**CVC1 (Capsid vertex component 1) in Human cytomegalovirus**

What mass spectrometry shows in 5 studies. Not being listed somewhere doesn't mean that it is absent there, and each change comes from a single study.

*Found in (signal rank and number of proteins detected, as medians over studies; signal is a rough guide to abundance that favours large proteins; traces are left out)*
HFFF-TERT fibroblasts (Homo sapiens with Human betaherpesvirus 5)	rank 2200 of 7800 (1 study)
HFFF2 cells (Homo sapiens with Human betaherpesvirus 5)	rank 3300 of 6800 (1 study)
fibroblasts (Homo sapiens with human cytomegalovirus)	rank 4000 of 6600 (1 study)

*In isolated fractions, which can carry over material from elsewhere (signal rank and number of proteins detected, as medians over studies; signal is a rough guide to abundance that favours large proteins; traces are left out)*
virions (Human betaherpesvirus 5 with Homo sapiens)	rank 180 of 2300 (2 studies, 110 to 260)